EIF4G3 Eukaryotic translation initiation factor 4 gamma 3 in Homo sapiens (entries 1 to 231 of 695)

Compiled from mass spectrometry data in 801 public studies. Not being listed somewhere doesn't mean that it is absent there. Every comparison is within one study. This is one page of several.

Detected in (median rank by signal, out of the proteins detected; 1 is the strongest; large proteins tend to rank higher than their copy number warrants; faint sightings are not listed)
foreskin fibroblasts; #450 of 7200 (1 study)
HFFF2 cells (Homo sapiens with Human betaherpesvirus 5); #450 of 6800 (1 study)
iPSC-derived neural cells; #490 of 8300 (1 study)
cultured breast cell line; #470 of 6900 (1 study)
NCI-H929 cells; #540 of 8500 (1 study)
testis; #450 of 5700 (1 study)
MEL202 R625G-DEG cells; #550 of 7900 (1 study)
HFFF2 cells; #520 of 6700 (1 study)
kidney tubular epithelial cells; #620 of 9200 (1 study)
iPSC-derived endothelial cells; #590 of 6700 (1 study)
soleus muscle; #550 of 5800 (1 study)
OCI-Ly1 cells; #670 of 7900 (1 study)
K029A cells; #620 of 6600 (1 study)
THP-1 macrophages (Homo sapiens with Vaccinia virus); #650 of 7200 (1 study)
143B cells; #530 of 4500 (1 study)
embryoid bodies; #700 of 7200 (1 study)
Ewing sarcoma cells; #710 of 7300 (1 study)
metastatic pancreatic ductal adenocarcinoma tumor; #690 of 7000 (1 study)
lymphoma cell lines; #800 of 9100 (1 study)
HFFF-TERT fibroblasts (Homo sapiens with Human betaherpesvirus 5); #720 of 7000 (2 studies, 690 to 750)
HGEK-16 gingival keratinocytes; #480 of 3100 (1 study)
prefrontal cortex; #800 of 8500 (1 study)
JJN-3 cells; #810 of 8400 (1 study)
colon cancer cells; #690 of 6100 (1 study)
HGEK-16 gingival keratinocytes (Homo sapiens with Aggregatibacter aphrophilus with Aggregatibacter actinomycetemcomitans); #520 of 3300 (1 study)
osteosarcoma cells; #770 of 7100 (1 study)
HGEK-16 gingival keratinocytes (Homo sapiens with Aggregatibacter aphrophilus); #530 of 3300 (1 study)
iPSC-derived astrocytes (Homo sapiens with JC polyomavirus); #800 of 7600 (1 study)
SK-MEL-28 cells; #970 of 11000 (1 study)
fibroblasts (Homo sapiens with Murine respirovirus); #800 of 7300 (1 study)
451Lu cells; #600 of 4000 (1 study)
1BR3-hTERT cells; #840 of 7400 (1 study)
osteoblasts; #820 of 7100 (1 study)
renal proximal tubular epithelial cells (Homo sapiens with BK polyomavirus); #850 of 7500 (1 study)
pleura; #730 of 5500 (1 study)
renal proximal tubular epithelial cells; #850 of 7500 (1 study)
HFFF-TERT fibroblasts (Homo sapiens with human cytomegalovirus); #770 of 5800 (1 study)
fibroblasts (Homo sapiens with human cytomegalovirus); #820 of 6600 (1 study)
RC-K8 cells; #900 of 7800 (1 study)
Flp-In T-REx 293 cells; #920 of 8300 (1 study)
NLF cells; #620 of 3600 (1 study)
fibroblasts (Homo sapiens with Human betaherpesvirus 5); #870 of 6900 (1 study)
urothelial cells; #920 of 7500 (1 study)
HGEK-16 gingival keratinocytes (Homo sapiens with Aggregatibacter actinomycetemcomitans); #610 of 3300 (1 study)
blood platelets; #650 of 3700 (2 studies, 360 to 950)
LP-1 cells; #980 of 8100 (1 study)
urothelial cells (Homo sapiens with BK polyomavirus); #940 of 7500 (1 study)
TIG-3 cells; #930 of 6700 (1 study)
NBL-S cells; #710 of 3900 (1 study)
KBM-7 cells; #1000 of 7500 (1 study)
MFM223 and MDA-MB-231 cells; #990 of 6900 (1 study)
iPSC-derived retinal pigment epithelium; #1000 of 7600 (1 study)
bone marrow mesenchymal stem cells; #920 of 5500 (2 studies, 750 to 1100)
giant cell tumor of bone cells; #1100 of 7000 (1 study)
pericytes (Homo sapiens with Severe acute respiratory syndrome coronavirus 2); #1000 of 6500 (1 study)
A549-hACE2 cells; #1000 of 6700 (1 study)
HFFF-TERT fibroblasts; #1100 of 6900 (2 studies, 820 to 1300)
A549-hACE2 cells (Homo sapiens with Severe acute respiratory syndrome coronavirus 2); #1100 of 6700 (1 study)
white matter; #1100 of 6900 (1 study)
valve interstitial cells; #1200 of 7600 (1 study)
pericytes (Homo sapiens with Human immunodeficiency virus 1 with Severe acute respiratory syndrome coronavirus 2); #1100 of 6500 (1 study)
BT-20 cells; #1200 of 8100 (1 study)
trophectoderm-like cells; #1300 of 8600 (1 study)
induced neurons; #1200 of 7600 (3 studies, 1100 to 1600)
HFFF-TERT fibroblasts (Homo sapiens with Vaccinia virus); #1200 of 6900 (2 studies, 900 to 1400)
NALM-6 cells; #1300 of 8100 (1 study)
head and neck squamous cell carcinoma tumor; #1300 of 9200 (1 study)
SCC13 cells; #930 of 4400 (1 study)
HEK293 Flp-In cells; #1300 of 8400 (1 study)
NB1 cells; #1300 of 8300 (2 studies, 940 to 1700)
hTERT RPE-1 cells; #1200 of 7100 (3 studies, 550 to 2100)
mammary epithelial and breast cancer cell lines; #940 of 4300 (1 study)
dermal microvascular endothelial cells; #1200 of 6700 (2 studies, 1000 to 1400)
OPM-2 cells; #1300 of 8100 (1 study)
anterior lens capsule; #1100 of 5500 (1 study)
colorectal cancer organoids; #1200 of 6300 (2 studies, 940 to 1400)
cervical squamous cell carcinoma cells; #1200 of 6300 (1 study)
MD55A3 cells; #1300 of 7700 (1 study)
iPSC-derived neuronal cells; #1300 of 7600 (1 study)
NCI-H1568 cells; #1300 of 7200 (1 study)
midbrain organoids; #1200 of 6300 (1 study)
BT-549 cells; #1200 of 5900 (4 studies, 510 to 1900)
1321N1 cells; #1600 of 11000 (1 study)
EGI-1 cells; #1200 of 5800 (1 study)
293T cells; #1300 of 7600 (1 study)
OVCAR-8 cells; #1200 of 6300 (2 studies, 1100 to 1400)
cancer cell lines; #1300 of 6900 (2 studies, 810 to 1800)
pericytes; #1300 of 6500 (1 study)
iPSC-derived cardiomyocyte differentiation culture; #1000 of 4400 (1 study)
CHME3 cells; #960 of 3800 (1 study)
293T cells (Homo sapiens with Severe acute respiratory syndrome coronavirus 2); #1400 of 7600 (1 study)
ARPE-19 cells; #1300 of 6600 (2 studies, 700 to 1800)
CHLA-266 cells; #820 of 2700 (1 study)
glioblastoma cells; #1400 of 7200 (3 studies, 1000 to 2400)
MO3.13 cells; #720 of 2000 (1 study)
BJ fibroblasts; #810 of 2500 (1 study)
GAMG cells; #1400 of 7000 (2 studies, 1300 to 1500)
NCI-H292 cells; #1300 of 6000 (1 study)
DAOY cells; #1300 of 5900 (2 studies, 1100 to 1500)
Flp-In 293 cells; #1500 of 7700 (1 study)
GSC456 glioblastoma stem cells; #1400 of 7000 (1 study)
cancer-associated fibroblasts; #1400 of 6700 (2 studies, 960 to 1900)
B-ALL cells; #750 of 1800 (1 study)
Purkinje cells; #1000 of 3400 (1 study)
synovial fibroblasts; #1400 of 6000 (1 study)
LNCaP AI cells; #1500 of 6700 (1 study)
A2780 cells; #1500 of 7300 (3 studies, 1400 to 2400)
SK-N-SH cells (Homo sapiens with Severe acute respiratory syndrome coronavirus 2); #1200 of 4600 (1 study)
HT-29 cells; #1600 of 7500 (5 studies, 820 to 4000)
Tig120 fibroblasts; #1100 of 3500 (1 study)
Panc-1 cells; #1500 of 6600 (5 studies, 980 to 3500)
KURAMOCHI cells; #1300 of 5100 (1 study)
DKFZ-BT40 cells; #1400 of 5600 (1 study)
pancreatic cancer cells; #1500 of 7000 (2 studies, 1500 to 1600)
HEK293 cells; #1400 of 6000 (43 studies, middle half 1100 to 2100)
luminal progenitor cells; #1400 of 5800 (1 study)
HT-1080 cells; #1700 of 8500 (2 studies, 1300 to 2200)
HUVEC; #1500 of 6500 (5 studies, 720 to 3300)
QBI-293 cells; #1600 of 7000 (1 study)
KM12L4a cells; #1400 of 5600 (1 study)
Huh7 cells (Homo sapiens with MERS coronavirus); #1600 of 6900 (1 study)
Mast97 cells; #1800 of 8700 (1 study)
MCF7 and T47D cells; #1700 of 7400 (1 study)
D283 Med cells; #1900 of 9600 (1 study)
SEM cells; #1800 of 8100 (1 study)
KCNR cells; #1900 of 8700 (1 study)
OCI-AML3 cells; #1300 of 4300 (3 studies, 1100 to 2200)
mesenchymal stem cells; #1600 of 6300 (3 studies, 450 to 1700)
MAST109 cells; #1900 of 8700 (1 study)
skeletal muscle fibers; #1100 of 2800 (2 studies, 630 to 1600)
U-87 MG cells; #1800 of 7900 (2 studies, 1500 to 2200)
T24 cells; #1800 of 7700 (2 studies, 1600 to 2100)
Huh7 cells (Homo sapiens with SARS coronavirus); #1700 of 6500 (1 study)
THP-1 macrophages; #1500 of 5200 (6 studies, 540 to 3600)
SET-2 cells; #1600 of 5900 (1 study)
MOLM-13 cells; #1900 of 7600 (2 studies, 1500 to 2200)
iPSC-derived microglia; #1800 of 6700 (2 studies, 1700 to 1800)
CHP-212 cells; #940 of 1900 (1 study)
bone marrow plasma cells; #1700 of 5900 (1 study)
colorectal tumor; #2000 of 8000 (2 studies, 1500 to 2400)
T-REx-293 cells; #1800 of 7100 (2 studies, 1500 to 2100)
differentiated neurons; #1200 of 3200 (1 study)
HLE-B3 cells; #1500 of 4600 (1 study)
U1 cells (Homo sapiens with Human immunodeficiency virus 1); #1800 of 6400 (1 study)
H1299 cells; #1900 of 7300 (3 studies, 1000 to 2000)
dental pulp stem cells; #1500 of 4400 (1 study)
iPSC-derived cortical neurons; #1700 of 5500 (2 studies, 1000 to 2300)
cholangiocytes; #2000 of 7500 (1 study)
Huh7 cells (Homo sapiens with Severe acute respiratory syndrome coronavirus 2); #2000 of 7600 (1 study)
Hs 578T cells; #1700 of 5600 (2 studies, 950 to 2500)
melanoma; #2000 of 7400 (2 studies, 1900 to 2000)
brain organoids (Homo sapiens with Oropouche virus); #1600 of 5200 (1 study)
SNU-423 cells; #1900 of 6600 (1 study)
MDA-MB-231 cells; #1700 of 5700 (22 studies, middle half 1200 to 2300)
SNU-C5 cells (Homo sapiens with Escherichia coli); #2200 of 9100 (1 study)
hepatic stellate cells; #1900 of 6400 (1 study)
coronary artery endothelial cells; #1600 of 4800 (2 studies, 640 to 2600)
WI-38 cells; #1200 of 2500 (1 study)
MM6 cells; #1800 of 5900 (1 study)
meibomian gland carcinoma cells; #1400 of 3800 (1 study)
T cells; #1700 of 5100 (3 studies, 1500 to 2900)
pluripotent stem cells; #1800 of 5600 (1 study)
platelets; #1400 of 3500 (4 studies, 960 to 2000)
mesangial cells; #2000 of 6800 (1 study)
Ewing sarcoma xenograft tumors (Homo sapiens with Mus musculus); #1800 of 5600 (1 study)
A549 cells (Homo sapiens with Influenza A virus); #2200 of 8600 (3 studies, 1600 to 2700)
dermal fibroblasts; #1800 of 5700 (9 studies, middle half 1400 to 2200)
HEK293A cells; #1600 of 4400 (1 study)
astrocytes; #1700 of 4800 (2 studies, 1500 to 1900)
MIA PaCa-2 cells; #1900 of 6100 (6 studies, 1200 to 3600)
HEK293T cells; #1800 of 5600 (37 studies, middle half 1100 to 2700)
HFF-1 cells; #1800 of 5400 (3 studies, 1200 to 1900)
trophoblast stem cells; #1600 of 4400 (1 study)
mammary xenograft tumor (Homo sapiens with Mus musculus); #2200 of 8100 (1 study)
SNU-C5 cells; #2200 of 8000 (1 study)
iPSC-derived macrophages; #2100 of 7200 (2 studies, 2000 to 2200)
AGS cells; #1800 of 5300 (3 studies, 1800 to 2200)
anus; #1300 of 2600 (1 study)
HFF-1 cells (Homo sapiens with Human betaherpesvirus 5); #1800 of 5100 (1 study)
PSN1 cells; #2300 of 8900 (1 study)
synovial membrane; #2100 of 7000 (1 study)
MCF-7 cells; #2100 of 6900 (17 studies, middle half 1000 to 3000)
fibroblasts; #2100 of 6800 (5 studies, 570 to 3400)
induced pluripotent stem cells; #2200 of 7700 (14 studies, middle half 1500 to 2700)
Calu-3 cells (Homo sapiens with Severe acute respiratory syndrome coronavirus 2); #2200 of 7400 (4 studies, 1300 to 4200)
HL-60 cells; #1900 of 5700 (3 studies, 1500 to 3500)
RKO cells; #2000 of 6500 (6 studies, 510 to 2600)
pancreatic β-like cell spheroids; #1200 of 2400 (1 study)
DKFZ-BT66 cells; #1900 of 5700 (1 study)
pancreatic neuroendocrine neoplasm; #2100 of 7000 (1 study)
retinal pigment epithelium; #2100 of 7100 (1 study)
astrocytes (Homo sapiens with Severe acute respiratory syndrome coronavirus 2); #1900 of 5600 (1 study)
temporal cortex; #1800 of 4800 (2 studies, 1600 to 2000)
Caco-2 cells; #2100 of 6800 (3 studies, 1200 to 2200)
tumor; #2000 of 6200 (1 study)
BT-474 cells; #2000 of 5800 (4 studies, 1100 to 2900)
ovarian clear cell carcinoma cells; #2000 of 6100 (1 study)
MRC-5 cells; #1500 of 3500 (1 study)
aortic smooth muscle cells; #1900 of 5300 (1 study)
NCI-H838 cells; #1400 of 3100 (1 study)
RPE1 cells; #1700 of 4300 (2 studies, 1300 to 2100)
WM239A cells; #2200 of 7200 (1 study)
Expi293F cells; #1500 of 3400 (1 study)
bone marrow mesenchymal progenitor cells; #1500 of 3500 (1 study)
A549 cells (Homo sapiens with Severe acute respiratory syndrome coronavirus 2); #2000 of 6000 (2 studies, 1500 to 2500)
peripheral blood mononuclear cells; #2100 of 6300 (3 studies, 1100 to 3600)
UPMM2 cells; #1400 of 3000 (1 study)
bone marrow mesenchymal stromal cells; #1800 of 4800 (2 studies, 1400 to 2200)
Mono-Mac-6 cells; #2000 of 6000 (1 study)
SKOV3-IP1 cells; #2100 of 6300 (1 study)
SH-SY5Y cells; #2300 of 7500 (12 studies, middle half 1200 to 2700)
HaCaT cells; #2400 of 8400 (3 studies, 1700 to 2600)
AML cells; #2000 of 5700 (3 studies, 1200 to 3100)
iPSC-derived neurons; #2200 of 6800 (6 studies, 1700 to 2700)
THP-1 cells; #2000 of 6000 (11 studies, middle half 970 to 2400)
Ramos cells; #2200 of 6700 (2 studies, 1200 to 3100)
skin fibroblasts; #1700 of 4100 (7 studies, 960 to 2600)
BLM cells; #2300 of 7700 (1 study)
AC16 cells; #2100 of 6500 (2 studies, 1400 to 2900)
liver sinusoidal endothelial cells; #2200 of 6800 (1 study)
OVCAR-3 cells; #2500 of 8700 (2 studies, 1700 to 3300)
premotor cortex; #1600 of 3700 (1 study)
OCI-AML2 cells; #1900 of 5200 (2 studies, 1700 to 2200)
placenta barrier model; #2300 of 7000 (1 study)
A375 cells; #2100 of 6000 (12 studies, middle half 1900 to 2500)
A-498 cells; #2300 of 7400 (1 study)
thyroid; #1300 of 2200 (1 study)
AC16 cells (Homo sapiens with Severe acute respiratory syndrome coronavirus 2); #1800 of 4400 (1 study)
adrenal gland; #2100 of 6300 (3 studies, 1800 to 3900)
HCCLM3 cells; #2100 of 5800 (1 study)
OV81.2 cells; #2300 of 7200 (1 study)